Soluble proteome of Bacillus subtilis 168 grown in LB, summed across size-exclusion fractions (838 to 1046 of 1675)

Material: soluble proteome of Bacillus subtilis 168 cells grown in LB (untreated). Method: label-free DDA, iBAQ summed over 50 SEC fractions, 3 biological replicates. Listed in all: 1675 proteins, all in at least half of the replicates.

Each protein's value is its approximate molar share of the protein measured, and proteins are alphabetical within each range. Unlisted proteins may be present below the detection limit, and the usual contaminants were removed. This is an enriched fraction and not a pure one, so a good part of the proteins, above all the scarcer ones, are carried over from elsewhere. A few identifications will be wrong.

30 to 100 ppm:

| Gene name | Protein name |
| --- | --- |
| argG | Argininosuccinate synthase |
| artP | Arginine-binding extracellular protein ArtP |
| azlB | Transcriptional regulator AzlB |
| ccpN | Transcriptional repressor CcpN |
| cspB | Cold shock protein CspB |
| ctpA | Carboxy-terminal processing protease CtpA |
| defB | Peptide deformylase 2 |
| degS | Signal transduction histidine-protein kinase/phosphatase DegS |
| dgk | Deoxyguanosine kinase |
| dus2 | Probable tRNA-dihydrouridine synthase 2 |
| engB | Probable GTP-binding protein EngB |
| ezrA | Septation ring formation regulator EzrA |
| fapR | Transcription factor FapR |
| fliH | Probable flagellar assembly protein FliH |
| fliM | Flagellar motor switch protein FliM |
| gabT | Probable 4-aminobutyrate aminotransferase |
| gltT | Proton/sodium-glutamate symport protein |
| hpr | DNA-binding transcriptional repressor ScoC |
| ilvA | L-threonine dehydratase biosynthetic IlvA |
| ilvC | Ketol-acid reductoisomerase (NADP(+)) |
| maeA | NAD-dependent malic enzyme 2 |
| menD | 2-succinyl-5-enolpyruvyl-6-hydroxy-3-cyclohexene-1-carboxylate synthase |
| mhqR | HTH-type transcriptional regulator MhqR |
| nagA | N-acetylglucosamine-6-phosphate deacetylase |
| nasF | Uroporphyrinogen-III C-methyltransferase |
| opuAB | Glycine betaine transport system permease protein OpuAB |
| qoxC | Quinol oxidase subunit 3 |
| rimP | Ribosome maturation factor RimP |
| rnjB | Ribonuclease J2 |
| rsmB | Probable ribosomal RNA small subunit methyltransferase B |
| tagE | Poly(glycerol-phosphate) alpha-glucosyltransferase |
| tagT | Polyisoprenyl-teichoic acid--peptidoglycan teichoic acid transferase TagT |
| wapI | Immunity protein WapI |
| xseA | Exodeoxyribonuclease 7 large subunit |
| ybxB | Uncharacterized protein YbxB |
| ycgL | Uncharacterized protein YcgL |
| ydbM | Putative acyl-CoA dehydrogenase YdbM |
| ydjI | Uncharacterized protein YdjI |
| yhaR | Putative enoyl-CoA hydratase/isomerase YhaR |
| yitS | DegV domain-containing protein YitS |
| yjbL | UPF0738 protein YjbL |
| ylbP | Uncharacterized N-acetyltransferase YlbP |
| yneP | Putative acyl-CoA thioesterase YneP |
| yqiG | Probable NADH-dependent flavin oxidoreductase YqiG |
| yqiR | Putative sigma L-dependent transcriptional regulator YqiR |
| yqkF | Uncharacterized oxidoreductase YqkF |
| yrrS | Uncharacterized membrane protein YrrS |
| ytxG | UPF0478 protein YtxG |
| yxaI | Uncharacterized protein YxaI |

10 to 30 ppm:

| Symbol | Protein |
| --- | --- |
| addA | ATP-dependent helicase/nuclease subunit A |
| addB | ATP-dependent helicase/deoxyribonuclease subunit B |
| alr1 | Alanine racemase 1 |
| alsT | Amino-acid carrier protein AlsT |
| araB | Ribulokinase |
| argH | Argininosuccinate lyase |
| aroB | 3-dehydroquinate synthase |
| bacD | Alanine--anticapsin ligase |
| bfmBC | Dihydrolipoyl dehydrogenase |
| brxA | Bacilliredoxin BrxA |
| cca | CCA-adding enzyme |
| cggR | Central glycolytic genes regulator |
| cheR | Chemotaxis protein methyltransferase |
| citA | Citrate synthase 1 |
| copA | Copper-exporting P-type ATPase |
| cspC | Cold shock protein CspC |
| cypB | Bifunctional cytochrome P450/NADPH--P450 reductase 2 |
| dctA | C4-dicarboxylate transport protein |
| dhbC | Isochorismate synthase DhbC |
| dhbE | 2,3-dihydroxybenzoate-AMP ligase |
| dltC | D-alanyl carrier protein |
| dnaC | Replicative DNA helicase DnaC |
| dnaI | Replicative helicase loader DnaI |
| dnmA | DNA methyltransferase A |
| est | Carboxylesterase |
| fabHB | Beta-ketoacyl-[acyl-carrier-protein] synthase III 2 |
| fadH | Probable 2,4-dienoyl-CoA reductase [(2E)-enoyl-CoA-producing] |
| fliD | Flagellar hook-associated protein 2 |
| fliI | Flagellum-specific ATP synthase |
| fliL | Flagellar protein FliL |
| floT | Flotillin-like protein FloT |
| folC | Dihydrofolate synthase/folylpolyglutamate synthase |
| gamP | PTS system glucosamine-specific EIICBA component |
| ganA | Beta-galactosidase GanA |
| ganR | HTH-type transcriptional regulator GanR |
| gbsA | Betaine aldehyde dehydrogenase |
| gltA | Glutamate synthase [NADPH] large chain |
| gsiB | Glucose starvation-inducible protein B |
| guaC | GMP reductase |
| gutB | Sorbitol dehydrogenase |
| hemC | Porphobilinogen deaminase |
| iolB | 5-deoxy-glucuronate isomerase |
| iolH | Protein IolH |
| iolS | Aldo-keto reductase IolS |
| kdgA | 2-dehydro-3-deoxy-phosphogluconate aldolase |
| kduI | 4-deoxy-L-threo-5-hexosulose-uronate ketol-isomerase |
| lytA | Membrane-bound protein LytA |
| malR | Transcriptional regulatory protein MalR |
| mcpB | Methyl-accepting chemotaxis protein McpB |
| mcsA | Protein-arginine kinase activator protein |
| metN | Methionine import ATP-binding protein MetN |
| mgsA | Methylglyoxal synthase |
| miaA | tRNA dimethylallyltransferase |
| mreC | Cell shape-determining protein MreC |
| mtlA | PTS system mannitol-specific EIICB component |
| mutM | Formamidopyrimidine-DNA glycosylase |
| mutSB | Putative endonuclease MutS2 |
| nos | Nitric oxide synthase oxygenase |
| nrdR | Transcriptional repressor NrdR |
| nsrR | HTH-type transcriptional regulator NsrR |
| padR | Negative transcriptional regulator PadR |
| pbpE | Penicillin-binding protein 4* |
| pcrB | Heptaprenylglyceryl phosphate synthase |
| plsC | 1-acyl-sn-glycerol-3-phosphate acyltransferase |
| pnbA | Para-nitrobenzyl esterase |
| proB | Glutamate 5-kinase 1 |
| proG | Pyrroline-5-carboxylate reductase 3 |
| psd | Phosphatidylserine decarboxylase proenzyme |
| ptsA | Phosphotransferase enzyme IIA component PtsA |
| ptsH | Phosphocarrier protein HPr |
| purD | Phosphoribosylamine--glycine ligase |
| purL | Phosphoribosylformylglycinamidine synthase subunit PurL |
| pyrC | Dihydroorotase |
| racX | Broad specificity amino-acid racemase RacX |
| rapC | Regulatory protein RapC |
| recJ | Single-stranded-DNA-specific exonuclease RecJ |
| resD | Transcriptional regulatory protein ResD |
| rex | Redox-sensing transcriptional repressor Rex |
| ribD | Riboflavin biosynthesis protein RibD |
| ribE | Riboflavin synthase |
| rlmCD | 23S rRNA (uracil-C(5))-methyltransferase RlmCD |
| rnhB | Ribonuclease HII |
| rnmV | Ribonuclease M5 |
| rqcH | Rqc2 homolog RqcH |
| rsbRC | RsbT co-antagonist protein RsbRC |
| rsgA | Small ribosomal subunit biogenesis GTPase RsgA |
| rsmI | Ribosomal RNA small subunit methyltransferase I |
| scmK | N-acetyl-S-(2-succino)cysteine monooxygenase |
| scpA | Segregation and condensation protein A |
| secY | Protein translocase subunit SecY |
| sigH | RNA polymerase sigma-H factor |
| sigX | ECF RNA polymerase sigma factor SigX |
| speH | S-adenosylmethionine decarboxylase proenzyme |
| spoVG | Putative septation protein SpoVG |
| suhB | Inositol-1-monophosphatase |
| tagF | Teichoic acid poly(glycerol phosphate) polymerase |
| tcyC | L-cystine import ATP-binding protein TcyC |
| thrZ | Threonine--tRNA ligase 2 |
| trmB | tRNA (guanine-N(7)-)-methyltransferase |
| uppS | Isoprenyl transferase |
| uvrA | UvrABC system protein A |
| uxaC | Uronate isomerase |
| yaaN | Uncharacterized protein YaaN |
| yabD | Uncharacterized metal-dependent hydrolase YabD |
| yceG | Uncharacterized protein YceG |
| ydaF | Putative ribosomal N-acetyltransferase YdaF |
| yeeI | Probable transcriptional regulatory protein YeeI |
| yetN | Uncharacterized protein YetN |
| yezG | Immunity protein YezG |
| yfkM | General stress protein 18 |
| yfmF | Fe(3+)-citrate import ATP-binding protein YfmF |
| yfnC | Uncharacterized MFS-type transporter YfnC |
| yhbE | Uncharacterized protein YhbE |
| yitL | Uncharacterized protein YitL |
| yitU | 5-amino-6-(5-phospho-D-ribitylamino)uracil phosphatase YitU |
| yjcN | Uncharacterized protein YjcN |
| yjdA | Uncharacterized oxidoreductase YjdA |
| yknW | Membrane protein YknW |
| yknX | Putative efflux system component YknX |
| ykuI | Uncharacterized EAL-domain containing protein YkuI |
| ykuU | Putative peroxiredoxin YkuU |
| ykzS | Uncharacterized protein YkzS |
| ymaD | Uncharacterized protein YmaD |
| ymfI | Uncharacterized oxidoreductase YmfI |
| ymfM | Uncharacterized membrane protein YmfM |
| yojN | Uncharacterized protein YojN |
| yokF | SPbeta prophage-derived endonuclease YokF |
| yonS | SPbeta prophage-derived uncharacterized lipoprotein YonS |
| yopT | SPbeta prophage-derived uncharacterized protein YopT |
| yorB | SPbeta prophage-derived uncharacterized protein YorB |
| yozO | Uncharacterized protein YozO |
| yqeK | Bis(5'-nucleosyl)-tetraphosphatase, symmetrical |
| yqfW | Putative nucleotidase YqfW |
| yqgV | UPF0045 protein YqgV |
| yqxJ | Uncharacterized protein YqxJ |
| yqzL | Uncharacterized protein YqzL |
| yrhF | Uncharacterized protein YrhF |
| ysoA | TPR repeat-containing protein YsoA |
| ytrE | ABC transporter ATP-binding protein YtrE |
| ytzB | Uncharacterized protein YtzB |
| ytzG | Uncharacterized RNA pseudouridine synthase YtzG |
| yueD | Benzil reductase ((S)-benzoin forming) |
| yurK | Uncharacterized HTH-type transcriptional regulator YurK |
| yvaV | Putative HTH-type transcriptional regulator YvaV |
| yvbK | Uncharacterized N-acetyltransferase YvbK |
| yvzF | Uncharacterized protein YvzF |
| ywdA | Uncharacterized protein YwdA |
| ywfO | Uncharacterized protein YwfO |
| ywhD | Uncharacterized protein YwhD |
| ywjB | Uncharacterized protein YwjB |
| ywlC | Threonylcarbamoyl-AMP synthase |
| ywpF | Uncharacterized protein YwpF |
| ywqG | Uncharacterized protein YwqG |
| ywrF | Uncharacterized protein YwrF |
| ywtE | 5-amino-6-(5-phospho-D-ribitylamino)uracil phosphatase YwtE |
| yxeI | Penicillin V acylase |
| yxjH | Uncharacterized protein YxjH |
| yyaE | Probable oxidoreductase YyaE |
| yybB | Probable metallo-hydrolase YybB |
| yydC | Uncharacterized protein YydC |